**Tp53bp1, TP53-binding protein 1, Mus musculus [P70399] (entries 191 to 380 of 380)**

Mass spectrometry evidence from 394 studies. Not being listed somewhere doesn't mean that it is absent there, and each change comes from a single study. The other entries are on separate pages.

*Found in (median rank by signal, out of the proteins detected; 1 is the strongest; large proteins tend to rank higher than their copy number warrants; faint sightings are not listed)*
* paw skin [rank 4500 of 6900 (2 studies, 4300 to 4600)]
* skeletal muscle [rank 4700 of 7500 (2 studies, 4100 to 5400)]
* hematopoietic progenitor cells [rank 4600 of 6600 (1 study)]
* thoracic aorta [rank 5000 of 7900 (1 study)]
* colon [rank 5700 of 9400 (2 studies)]

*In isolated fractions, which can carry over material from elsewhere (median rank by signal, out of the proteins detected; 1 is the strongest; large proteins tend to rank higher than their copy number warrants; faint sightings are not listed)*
* forebrain excitatory neurons, nucleus [rank 73 of 2100 (1 study)]
* embryonic fibroblasts, chromatin gradient fraction 5 [rank 77 of 570 (1 study)]
* early differentiated embryonic stem cells, chromatin [rank 300 of 4200 (1 study)]
* embryonic stem cells, nuclear extract [rank 330 of 3200 (2 studies, 280 to 370)]
* brain, nucleus [rank 370 of 3100 (1 study)]
* pancreas, soluble fraction [rank 440 of 4000 (1 study)]
* embryonic fibroblasts, chromatin gradient fraction 4 [rank 330 of 1900 (1 study)]
* epiblast stem cells, chromatin [rank 490 of 4000 (1 study)]
* brain, pericentric heterochromatin [rank 450 of 2800 (1 study)]
* pluripotent stem cells, chromatin [rank 890 of 5600 (1 study)]
* embryonic stem cells, chromatin [rank 710 of 3400 (4 studies, 350 to 1300)]
* embryonic stem cells, nucleus [rank 850 of 4200 (3 studies, 440 to 930)]
* embryonic stem cells, cytosol [rank 790 of 3300 (1 study)]
* C2C12 cells, nucleus [rank 1100 of 5800 (1 study)]
* bone marrow, membranes [rank 1800 of 8900 (1 study)]
* mesothelial cells, membranes [rank 1500 of 6000 (1 study)]

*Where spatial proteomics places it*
* nucleus, including nuclear pore complex [cortical neurons]
* nucleus [RAW264.7 cells]

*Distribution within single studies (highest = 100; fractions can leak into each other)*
* brain 100, kidney 47, liver 40
* MII oocytes 100, late 1-cell embryo 69, blastocyst 34, morula 29, down to 4-cell embryo 15
* brain nucleus 100, brain pericentric heterochromatin 56, liver nucleus 1, liver pericentric heterochromatin 1
* microglia 100, BV-2 cells 49, cultured microglia 14
* brain 100, kidney 52, liver 44
* small intestine 100, brain 88, large intestine 71, kidney 63, down to spleen 44
* dorsal root ganglion 100, dorsal spinal cord 64, paw skin 53, sciatic nerve 28
* fractions of neural stem cells: nucleus 100, cytosol 3, whole 3

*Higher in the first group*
* trametinib plus nintedanib (3 days) vs untreated [secreted proteins in concentrated culture supernatant of mouse 9091 pancreatic cancer cells]: quantified only in 9091 day 3 (n=3)
* trametinib plus nintedanib (7 days) vs untreated [secreted proteins in concentrated culture supernatant of mouse 9091 pancreatic cancer cells]: quantified only in 9091 day 7 (n=3)
* smooth muscle Srf knockout vs Cre-negative control [whole aorta of Srf-floxed mice treated with tamoxifen]: 1.7x (n=6)
* blastocyst vs full-grown oocyte [blastocysts from C57BL/6J female x PWK/PhJ male mice, cultured in vitro from 8-cell embryos vs full-grown oocytes of C57BL/6J female mice]: quantified only in Blastocyst (n=2)
* CYLD-deficient vs wild-type, day 3 of reprogramming [mouse embryonic fibroblasts and early iPSC colonies during reprogramming with Yamanaka factors]: 1.6x (n=3)
* 48 h of epiblast-like cell induction vs untreated [mouse embryonic stem cells (E14TG2a) differentiated towards epiblast-like cells]: 2x (n=4)
* 72 h of epiblast-like cell induction vs untreated [mouse embryonic stem cells (E14TG2a) differentiated towards epiblast-like cells]: 2.1x (n=4)
* epiblast-like stem cells (72 h) vs 2iL ground state [mouse E14Tg2a embryonic stem cells]: 1.6x (n=3)
* XO vs XX wild type [female 1.8 XX mouse embryonic stem cells]: 2.1x (n=6)
* epiblast-like cells (48 h differentiation) vs naive embryonic stem cells, both wild type [epiblast-like cells differentiated for 48 h from mouse J1 embryonic stem cells vs naive mouse J1 embryonic stem cells cultured in 2i/LIF]: 2.5x (n=3)
* 48 h vs 0 h [mouse embryonic stem cell-derived gastruloids]: 1.6x (n=3)
* 72 h vs 0 h [mouse embryonic stem cell-derived gastruloids]: 1.5x (n=3)
* Rbm20 R636Q knock-in vs wild type [NP-40 soluble fraction of left ventricles of 14-17 week old mice]: 1.4x (n=6)
* CCl4 vs olive oil control [liver of male C57BL/6 mice]: 1.4x (n=3)
* early pachytene vs zygotene spermatocytes [sorted male germ cells from mouse testis]: 1.9x (n=3)

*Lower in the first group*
* 4 weeks vs 1 week of age [brain of C57BL/6J mice]: 3.1x (n=9)
* 6-AN/Cys@ZIF-8 (24 h) vs untreated [mouse Hepa1-6 hepatoma cells]: 1.7x (n=4)
* day 4 neutrophils vs day 0 progenitors, control cells [neutrophils differentiated from mouse Hoxb8 cells for 4 days vs mouse Hoxb8 cell-derived progenitors, before differentiation]: 7.9x (n=3)
* Pam3CSK4 priming then transfected Kdo2-lipid A vs untreated [immortalized bone-marrow-derived macrophages from mice]: 4.7x (n=3)
* LPS (6 h) vs untreated, in MARCKS knockout cells [immortalized mouse macrophages with CRISPR MARCKS knockout]: 3.8x (n=3)
* differentiated enterocyte-like state (Wnt inhibition with IWP-2) vs crypt-like state (Wnt stimulation with CHIR99021) [mini-gut organoids grown from mouse Lgr5+ intestinal stem cells in Matrigel]: 2.4x (n=3)
* differentiated (Wnt inhibition, IWP-2) vs crypt-like (Wnt stimulation, CHIR99021) [mini-gut organoids grown in Matrigel from mouse Lgr5+ intestinal stem cells]: 2.7x (n=3)
* 4 weeks vs 1 week of age [kidney of C57BL/6J mice]: 3.1x (n=10)
* Slc33a1 knockout with empty vector vs Slc33a1 cDNA add-back [Slc33a1 knockout KPK mouse lung cancer cells]: 1.4x (n=3)
* late 2-cell embryo vs late 1-cell embryo [mouse oocytes and preimplantation embryos]: 4x (n=3)
* 4 weeks vs 1 week of age [liver of C57BL/6J mice]: 2.1x (n=10)
* IgE and IL-33 vs untreated [cultured primary mouse mast cells]: 1.7x (n=4)
* IL-4 and IL-33 vs untreated [cultured primary mouse mast cells]: 1.7x (n=4)
* IgE, IL-4 and IL-33 vs untreated [cultured primary mouse mast cells]: 2.2x (n=4)
* Mettl9 knockout vs wild type [neural stem cells differentiated in culture from mouse E14 embryonic stem cells]: 1.6x (n=3)
* postnatal day 5 vs day 2 [oocytes isolated from mouse ovaries]: 3.6x (n=6)
* postnatal day 10 vs day 5 [oocytes isolated from mouse ovaries]: 3.9x (n=6)
* round spermatids vs late diplotene spermatocytes [sorted male germ cells from mouse testis]: 1.6x (n=3)
* zygotene vs leptotene spermatocytes [sorted male germ cells from mouse testis]: 6.5x (n=3)

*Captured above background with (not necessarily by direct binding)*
* MECP2 BioID pull-down vs luciferase BioID control [BioID streptavidin pull-downs from cultured mouse cortical neurons]: 2.3x (n=3)
* EdU pulse-chase (2 h) vs DMSO control with 2 h chase [streptavidin pull-downs of EdU-labelled DNA-bound proteins from murine polyomavirus-infected C57 mouse embryonic fibroblasts]: 4.3x (n=5)
* EED pull-down vs control IgG [co-immunoprecipitations from wild-type mouse embryonic stem cells]: quantified only in EED pull-down (n=3)
* Flag-SUZ12-L pull-down vs untagged Suz12 knockout [anti-FLAG pull-downs from nuclear extracts of mouse embryonic stem cells]: quantified only in SUZ12-L rescue (n=3)
* KLF5 antibody pull-down vs IgG control [anti-KLF5 and control IgG immunoprecipitations from mouse E14 embryonic stem cells]: quantified only in ESC KLF5 (n=3)
* biotin-labelled p300 proximity pull-down vs no-biotin control [streptavidin pull-downs from mouse gastruloids expressing a p300 proximity-labelling fusion]: 4.2x (n=3)
* KLF5 antibody pull-down vs IgG control [anti-KLF5 and control IgG immunoprecipitations from mouse trophoblast stem cells]: quantified only in TSC KLF5 (n=3)

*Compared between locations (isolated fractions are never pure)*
* GFP-positive interneurons vs GFP-negative cells, both from sham mice [Mus musculus]: 2.2x higher (n=6)
* GFP-positive interneurons vs GFP-negative cells, both sham [Mus musculus]: 2.8x higher (n=6)
* dentate gyrus granule cells vs CA pyramidal cells [Mus musculus]: 2.6x higher (n=2)
* dorsal spinal cord vs dorsal root ganglia [Mus musculus]: 1.5x lower (n=6)
* BFP-positive vs reporter-negative cells [FACS-sorted cells from mouse embryonic stem cell-derived gastruloids]: 1.5x lower (n=3)
* kidney vs brain [Mus musculus]: 2.2x lower (n=2)
* kidney vs brain [Mus musculus]: 2x lower (n=2)
* liver vs brain [Mus musculus]: 2.5x lower (n=2)
* liver vs brain [Mus musculus]: 2.3x lower (n=2)
* nucleus vs whole cell input [mouse neural stem cells]: 38x higher (n=4)
* nucleus vs cytosol [mouse neural stem cells]: 29x higher (n=4)
* sorted mast cells vs total peritoneal exudate cells [Mus musculus]: 1.8x higher (n=6)

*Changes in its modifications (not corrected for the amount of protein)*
* S1057 phosphorylation (P70399): high KCl (56 mM, 5 min) vs low KCl (5.6 mM, 5 min) [cultured hippocampal neurons from mouse embryos (DIV21)]: 2x higher (n=4)
* S1096 phosphorylation (P70399): cisplatin (5 µM, 4 h) vs untreated [mouse embryonic stem cells grown in SILAC medium]: 1.9x lower (n=6)
* S1096 phosphorylation (P70399): etoposide (0.5 µM, 4 h) vs untreated [mouse embryonic stem cells grown in SILAC medium]: 6x lower (n=2)
* S1104 phosphorylation (P70399): pilocarpine-induced status epilepticus vs mock treatment, both 4 h after, diazepam given to both [hippocampus of adult male C57BL/6N mice]: 3x higher (n=4)
* S1110 phosphorylation (P70399): LY2090314 (100 nM, 20 min) vs DMSO [mouse 3T3-L1 adipocytes differentiated in culture]: 1.8x lower (n=4)
* S1110 phosphorylation (P70399): 32 °C vs 37 °C, both in 350 mOsm/l medium [quiescent primary lung fibroblasts from mice, grown to confluence in culture]: 1.4x lower (n=2)
* S1115 phosphorylation (P70399): cisplatin (5 µM, 4 h) vs untreated [mouse embryonic stem cells grown in SILAC medium]: 2x lower (n=6)
* S1115 phosphorylation (P70399): etoposide (0.5 µM, 4 h) vs untreated [mouse embryonic stem cells grown in SILAC medium]: 3.3x lower (n=2)
* S1115 phosphorylation (P70399): 4OHT induction of cRAF-ErT2 (2 h) vs non-induced, both with DMSO [Erk1-knockout, Erk2-null mouse embryonic stem cells expressing analogue-sensitive Erk2 Q103A and inducible cRAF-ErT2]: 1.4x higher (n=3)
* S1115 phosphorylation (P70399): 1-NM-PP1 vs DMSO pretreatment, both with 4OHT induction [Erk1-knockout, Erk2-null mouse embryonic stem cells expressing analogue-sensitive Erk2 Q103A and inducible cRAF-ErT2]: 1.3x lower (n=3)
* S1115 phosphorylation (P70399): pilocarpine-induced status epilepticus vs mock treatment, both 4 h after, diazepam given to both [hippocampus of adult male C57BL/6N mice]: 1.6x higher (n=4)
* S1213 phosphorylation (P70399): MEK inhibitor vs DMSO [mouse Ba/F3 pro-B cells expressing JAK2 V617F]: 4.6x lower (n=4)
* S1213 phosphorylation (P70399): etoposide (0.5 µM, 4 h) vs untreated [mouse embryonic stem cells grown in SILAC medium]: 1.9x higher (n=2)
* S1216 phosphorylation (P70399): MEK inhibitor vs DMSO [mouse Ba/F3 pro-B cells expressing JAK2 V617F]: 4.6x lower (n=4)
* S1339 phosphorylation (P70399): high KCl (56 mM, 5 min) vs low KCl (5.6 mM, 5 min) [cultured hippocampal neurons from mouse embryos (DIV21)]: 1.9x higher (n=4)
* S1359 phosphorylation (P70399): 72 h of epiblast-like cell induction vs untreated [mouse embryonic stem cells (E14TG2a) differentiated towards epiblast-like cells]: 3.4x higher (n=4)
* S1359 phosphorylation (P70399): long-acting glucagon analogue vs vehicle, chow diet [liver of mice]: 1.5x lower (n=4)
* S1423 phosphorylation (P70399): 72 h of epiblast-like cell induction vs untreated [mouse embryonic stem cells (E14TG2a) differentiated towards epiblast-like cells]: 5x higher (n=4)
* S1427 phosphorylation (P70399): HBSS starvation (1 h) vs fed DMEM, in ULK1-re-expressing cells [ULK1/ULK2 double knockout mouse embryonic fibroblasts]: 1.7x lower (n=5)
* S1427 phosphorylation (P70399): 72 h of epiblast-like cell induction vs untreated [mouse embryonic stem cells (E14TG2a) differentiated towards epiblast-like cells]: 2.6x higher (n=4)
* S1427 phosphorylation (P70399): pilocarpine-induced status epilepticus vs mock treatment, both 4 h after, diazepam given to both [hippocampus of adult male C57BL/6N mice]: 1.3x higher (n=4)
* S1615 phosphorylation (P70399): etoposide (0.5 µM, 4 h) vs untreated [mouse embryonic stem cells grown in SILAC medium]: 3x lower (n=2)
* S1628 phosphorylation (P70399): pilocarpine-induced status epilepticus vs mock treatment, both 4 h after, diazepam given to both [hippocampus of adult male C57BL/6N mice]: 1.4x lower (n=4)
* S1631 phosphorylation (P70399): 4OHT induction of cRAF-ErT2 (2 h) vs non-induced, both with DMSO [Erk1-knockout, Erk2-null mouse embryonic stem cells expressing analogue-sensitive Erk2 Q103A and inducible cRAF-ErT2]: 2.8x higher (n=3)
* S1631 phosphorylation (P70399): 1-NM-PP1 vs DMSO pretreatment, both with 4OHT induction [Erk1-knockout, Erk2-null mouse embryonic stem cells expressing analogue-sensitive Erk2 Q103A and inducible cRAF-ErT2]: 2.6x lower (n=3)
* S1632 phosphorylation (P70399): pilocarpine-induced status epilepticus vs mock treatment, both 4 h after, diazepam given to both [hippocampus of adult male C57BL/6N mice]: 1.5x higher (n=4)
* S1675 phosphorylation (P70399): TNF vs untreated, both insulin-stimulated [mouse 3T3-L1 adipocytes differentiated in culture]: 8.7x higher (n=4)
* S1675 phosphorylation (P70399): 450 mOsm/l medium vs 350 mOsm/l control, both at 37 °C [quiescent primary lung fibroblasts from mice, grown to confluence in culture]: 1.4x lower (n=2)
* S1755 and/or S1756 phosphorylation (P70399): 450 mOsm/l medium vs 350 mOsm/l control, both at 37 °C [quiescent primary lung fibroblasts from mice, grown to confluence in culture]: 1.3x lower (n=2)
* S1756 phosphorylation (P70399): etoposide (0.5 µM, 4 h) vs untreated [mouse embryonic stem cells grown in SILAC medium]: 5.1x higher (n=2)
* S268 phosphorylation (P70399): 72 h of epiblast-like cell induction vs untreated [mouse embryonic stem cells (E14TG2a) differentiated towards epiblast-like cells]: 2x higher (n=4)
* S298 phosphorylation (P70399): etoposide (0.5 µM, 4 h) vs untreated [mouse embryonic stem cells grown in SILAC medium]: 4.4x higher (n=2)
* S318 phosphorylation (P70399): ruxolitinib and EPO vs EPO alone, wild-type JAK2 [mouse Ba/F3 pro-B cells expressing JAK2]: 1.5x higher (n=4)
* S318 phosphorylation (P70399): 72 h of epiblast-like cell induction vs untreated [mouse embryonic stem cells (E14TG2a) differentiated towards epiblast-like cells]: 2.3x higher (n=4)
* S332 phosphorylation (P70399): 72 h of epiblast-like cell induction vs untreated [mouse embryonic stem cells (E14TG2a) differentiated towards epiblast-like cells]: 2.4x higher (n=4)
* S361 phosphorylation (P70399): HBSS starvation (1 h) vs fed DMEM, in ULK1-re-expressing cells [ULK1/ULK2 double knockout mouse embryonic fibroblasts]: 2x higher (n=5)
* S368 phosphorylation (P70399): insulin stimulation vs no insulin, both untreated [3T3-L1 adipocytes differentiated in culture from fibroblasts]: 2.9x higher (n=4)
* S368 phosphorylation (P70399): insulin (100 nM, 10 min) vs no insulin, in control cells [mouse 3T3-L1 adipocytes differentiated in culture]: 3.2x higher (n=6)
* S368 phosphorylation (P70399): insulin (100 nM, 10 min) vs no insulin, in dexamethasone-treated cells [mouse 3T3-L1 adipocytes differentiated in culture]: 3x higher (n=4)
* S368 phosphorylation (P70399): insulin (100 nM, 10 min) vs no insulin, in MPQ-treated cells [mouse 3T3-L1 adipocytes differentiated in culture]: 3.3x higher (n=4)
* S368 phosphorylation (P70399): insulin (100 nM, 10 min) vs no insulin, in antimycin A-treated cells [mouse 3T3-L1 adipocytes differentiated in culture]: 2.3x higher (n=4)
* S368 phosphorylation (P70399): chronic insulin vs untreated, both insulin-stimulated [mouse 3T3-L1 adipocytes differentiated in culture]: 2.1x lower (n=4)
* S368 phosphorylation (P70399): Ybx1 shRNA knockdown vs non-targeting shRNA [mouse Ba/F3 pro-B cells expressing JAK2 V617F]: 1.7x lower (n=4)
* S382 phosphorylation (P70399): dexamethasone vs untreated, both insulin-stimulated [mouse 3T3-L1 adipocytes differentiated in culture]: 2.1x lower (n=4)
* S382 phosphorylation (P70399): dexamethasone vs untreated, both unstimulated [mouse 3T3-L1 adipocytes differentiated in culture]: 2.5x lower (n=4)
* S382 phosphorylation (P70399): Ybx1 shRNA knockdown vs non-targeting shRNA [mouse Ba/F3 pro-B cells expressing JAK2 V617F]: 1.5x lower (n=4)
* S382 phosphorylation (P70399): TrkC D240A;D242A knock-in vs wild type [cortex of 4-6 week-old mice]: 1.3x lower (n=4)
* S382 phosphorylation (P70399): 32 °C vs 37 °C, both in 350 mOsm/l medium [quiescent primary lung fibroblasts from mice, grown to confluence in culture]: 1.3x higher (n=2)
* S418 phosphorylation (UID114252): 1 Gy X-rays vs unirradiated, 0.5 h after irradiation, in Xrcc5 (Ku80) knockout cells [Xrcc5 (Ku80) knockout mouse IB10 embryonic stem cells]: 6.1x higher (n=4)
* S424 phosphorylation (P70399): insulin (100 nM, 10 min) vs no insulin, in dexamethasone-treated cells [mouse 3T3-L1 adipocytes differentiated in culture]: 8.6x lower (n=4)
* S424 phosphorylation (P70399): dexamethasone vs untreated, both insulin-stimulated [mouse 3T3-L1 adipocytes differentiated in culture]: 3.1x lower (n=4)
* S429 phosphorylation (P70399): insulin (100 nM, 10 min) vs no insulin, in control cells [mouse 3T3-L1 adipocytes differentiated in culture]: 1.5x lower (n=6)
* S429 phosphorylation (P70399): TNF vs untreated, both insulin-stimulated [mouse 3T3-L1 adipocytes differentiated in culture]: 1.7x higher (n=4)
* S433 phosphorylation (P70399): insulin (100 nM, 10 min) vs no insulin, in MPQ-treated cells [mouse 3T3-L1 adipocytes differentiated in culture]: 3.1x higher (n=4)
* S464 phosphorylation (P70399): ruxolitinib and EPO vs EPO alone, wild-type JAK2 [mouse Ba/F3 pro-B cells expressing JAK2]: 2.3x higher (n=4)
* S464 phosphorylation (P70399): etoposide (0.5 µM, 4 h) vs untreated [mouse embryonic stem cells grown in SILAC medium]: 1.7x higher (n=2)
* S523 phosphorylation (P70399): ruxolitinib and EPO vs EPO alone, wild-type JAK2 [mouse Ba/F3 pro-B cells expressing JAK2]: quantified only in WT RUX+EPO (n=4)
* S523 phosphorylation (P70399): cisplatin (5 µM, 4 h) vs untreated [mouse embryonic stem cells grown in SILAC medium]: 2.2x higher (n=6)
* S523 phosphorylation (P70399): etoposide (0.5 µM, 4 h) vs untreated [mouse embryonic stem cells grown in SILAC medium]: 6.9x higher (n=2)
* S530 phosphorylation (P70399): 72 h of epiblast-like cell induction vs untreated [mouse embryonic stem cells (E14TG2a) differentiated towards epiblast-like cells]: 3x higher (n=4)
* S533 phosphorylation (P70399): TNF vs untreated, both insulin-stimulated [mouse 3T3-L1 adipocytes differentiated in culture]: 1.7x higher (n=4)
* S533 phosphorylation (P70399): JAK2 V617F vs wild-type JAK2, both untreated [mouse Ba/F3 pro-B cells expressing JAK2]: 2.2x lower (n=4)
* S533 phosphorylation (P70399): Ybx1 shRNA knockdown vs non-targeting shRNA [mouse Ba/F3 pro-B cells expressing JAK2 V617F]: 1.8x lower (n=4)
* S533 phosphorylation (P70399): 72 h of epiblast-like cell induction vs untreated [mouse embryonic stem cells (E14TG2a) differentiated towards epiblast-like cells]: 2.6x higher (n=4)
* S552 phosphorylation (P70399): quizartinib (24 h) vs untreated [mouse Ba/F3 cells expressing FLT3-ITD with the insertion in the juxtamembrane domain]: 1.6x higher (n=4)
* S552 phosphorylation (P70399): 72 h of epiblast-like cell induction vs untreated [mouse embryonic stem cells (E14TG2a) differentiated towards epiblast-like cells]: 2.1x higher (n=4)
* S571 phosphorylation (P70399): BCNU and auranofin (2 h) vs untreated, both stimulated with insulin [3T3-L1 adipocytes differentiated in culture from fibroblasts]: 1.8x higher (n=4)
* S571 phosphorylation (P70399): EPO vs untreated, wild-type JAK2 [mouse Ba/F3 pro-B cells expressing JAK2]: 2.3x lower (n=4)
* S571 phosphorylation (P70399): ruxolitinib and EPO vs EPO alone, wild-type JAK2 [mouse Ba/F3 pro-B cells expressing JAK2]: 3.7x higher (n=4)
* S571 phosphorylation (P70399): quizartinib (24 h) vs untreated [mouse Ba/F3 cells expressing FLT3-ITD with the insertion in the juxtamembrane domain]: 2x higher (n=4)
* S571 phosphorylation (P70399): cisplatin (5 µM, 4 h) vs untreated [mouse embryonic stem cells grown in SILAC medium]: 3.4x higher (n=6)
* S579 phosphorylation (P70399): JAK2 V617F vs wild-type JAK2, both untreated [mouse Ba/F3 pro-B cells expressing JAK2]: 1.7x higher (n=4)
* S631 phosphorylation (P70399): etoposide (0.5 µM, 4 h) vs untreated [mouse embryonic stem cells grown in SILAC medium]: 1.6x higher (n=2)
* S631 and/or S632 phosphorylation (P70399): 72 h of epiblast-like cell induction vs untreated [mouse embryonic stem cells (E14TG2a) differentiated towards epiblast-like cells]: 2.9x higher (n=4)
* S652 phosphorylation (P70399): ruxolitinib and EPO vs EPO alone, wild-type JAK2 [mouse Ba/F3 pro-B cells expressing JAK2]: 2.9x lower (n=4)
* S716 phosphorylation (P70399): 450 mOsm/l medium vs 350 mOsm/l control, both at 37 °C [quiescent primary lung fibroblasts from mice, grown to confluence in culture]: 1.3x lower (n=2)
* S763 phosphorylation (P70399): TNF vs untreated, both insulin-stimulated [mouse 3T3-L1 adipocytes differentiated in culture]: 2x higher (n=4)
* S763 phosphorylation (P70399): 72 h of epiblast-like cell induction vs untreated [mouse embryonic stem cells (E14TG2a) differentiated towards epiblast-like cells]: 2.3x higher (n=4)
* S763 phosphorylation (P70399): etoposide (0.5 µM, 4 h) vs untreated [mouse embryonic stem cells grown in SILAC medium]: 2.6x lower (n=2)
* S763 phosphorylation (P70399): 4OHT induction of cRAF-ErT2 (2 h) vs non-induced, both with DMSO [Erk1-knockout, Erk2-null mouse embryonic stem cells expressing analogue-sensitive Erk2 Q103A and inducible cRAF-ErT2]: 1.4x higher (n=3)
* S763 phosphorylation (P70399): 1-NM-PP1 vs DMSO pretreatment, both with 4OHT induction [Erk1-knockout, Erk2-null mouse embryonic stem cells expressing analogue-sensitive Erk2 Q103A and inducible cRAF-ErT2]: 1.5x lower (n=3)
* S763 phosphorylation (P70399): day 3 vs day 1 after plating, wild-type Erk1 [mouse NIH3T3 cell clones stably expressing human Erk1]: 3.6x lower (n=3)
* S763 phosphorylation (P70399): day 3 vs day 1 after plating, Erk1 R84H [mouse NIH3T3 cell clones stably expressing human Erk1]: 2x lower (n=3)
* S763 phosphorylation (P70399): day 3 vs day 1 after plating, Erk1 R84S [mouse NIH3T3 cell clones stably expressing human Erk1]: 3.1x lower (n=3)
* S778 phosphorylation (P70399): HBSS starvation (1 h) vs fed DMEM, in ULK1-re-expressing cells [ULK1/ULK2 double knockout mouse embryonic fibroblasts]: 1.7x higher (n=5)
* S80 phosphorylation (P70399): HBSS starvation (1 h) vs fed DMEM, in ULK1-re-expressing cells [ULK1/ULK2 double knockout mouse embryonic fibroblasts]: 1.7x higher (n=5)
* S822 phosphorylation (P70399): quizartinib (24 h) vs untreated [mouse Ba/F3 cells expressing FLT3-ITD with the insertion in the juxtamembrane domain]: 1.9x higher (n=4)
* S851 phosphorylation (P70399): pilocarpine-induced status epilepticus vs mock treatment, both 4 h after, diazepam given to both [hippocampus of adult male C57BL/6N mice]: 1.4x higher (n=4)
* S983 phosphorylation (P70399): 32 °C vs 37 °C, both in 350 mOsm/l medium [quiescent primary lung fibroblasts from mice, grown to confluence in culture]: 1.6x lower (n=2)
* S989 phosphorylation (P70399): etoposide (0.5 µM, 4 h) vs untreated [mouse embryonic stem cells grown in SILAC medium]: 8.4x higher (n=2)
* S992 phosphorylation (P70399): etoposide (0.5 µM, 4 h) vs untreated [mouse embryonic stem cells grown in SILAC medium]: 2.6x higher (n=2)
* T1211 phosphorylation (P70399): etoposide (0.5 µM, 4 h) vs untreated [mouse embryonic stem cells grown in SILAC medium]: 1.9x higher (n=2)
* T1391 phosphorylation (P70399): compound 258 (2 h) vs vehicle (2 h) [muscle bundles of mice]: 3.3x higher (n=5)
* T1635 phosphorylation (P70399): 4OHT induction of cRAF-ErT2 (2 h) vs non-induced, both with DMSO [Erk1-knockout, Erk2-null mouse embryonic stem cells expressing analogue-sensitive Erk2 Q103A and inducible cRAF-ErT2]: 2.6x higher (n=3)
* T1635 phosphorylation (P70399): 1-NM-PP1 vs DMSO pretreatment, both with 4OHT induction [Erk1-knockout, Erk2-null mouse embryonic stem cells expressing analogue-sensitive Erk2 Q103A and inducible cRAF-ErT2]: 2.4x lower (n=3)
* T1669 phosphorylation (P70399): dexamethasone vs untreated, both unstimulated [mouse 3T3-L1 adipocytes differentiated in culture]: 2x lower (n=4)
* T305 phosphorylation (P70399): ruxolitinib and EPO vs EPO alone, wild-type JAK2 [mouse Ba/F3 pro-B cells expressing JAK2]: 1.7x higher (n=4)
* T305 phosphorylation (P70399): cisplatin (5 µM, 4 h) vs untreated [mouse embryonic stem cells grown in SILAC medium]: 5.2x higher (n=6)
* T305 phosphorylation (P70399): etoposide (0.5 µM, 4 h) vs untreated [mouse embryonic stem cells grown in SILAC medium]: 4x higher (n=2)
* T434 phosphorylation (P70399): BCNU and auranofin (2 h) vs untreated, both stimulated with insulin [3T3-L1 adipocytes differentiated in culture from fibroblasts]: 2.7x higher (n=4)
* T543 phosphorylation (P70399): JAK2 V617F vs wild-type JAK2, both untreated [mouse Ba/F3 pro-B cells expressing JAK2]: 1.5x higher (n=4)
* T543 phosphorylation (P70399): ruxolitinib and EPO vs EPO alone, wild-type JAK2 [mouse Ba/F3 pro-B cells expressing JAK2]: 1.8x higher (n=4)
* T543 phosphorylation (P70399): Ybx1 shRNA knockdown vs non-targeting shRNA [mouse Ba/F3 pro-B cells expressing JAK2 V617F]: 4x higher (n=4)
* T569 phosphorylation (P70399): pilocarpine-induced status epilepticus vs mock treatment, both 4 h after, diazepam given to both [hippocampus of adult male C57BL/6N mice]: 1.7x higher (n=4)
* T841 phosphorylation (P70399): ruxolitinib and EPO vs EPO alone, wild-type JAK2 [mouse Ba/F3 pro-B cells expressing JAK2]: quantified only in WT RUX+EPO (n=4)
* T912 phosphorylation (P70399): etoposide (0.5 µM, 4 h) vs untreated [mouse embryonic stem cells grown in SILAC medium]: 2.3x higher (n=2)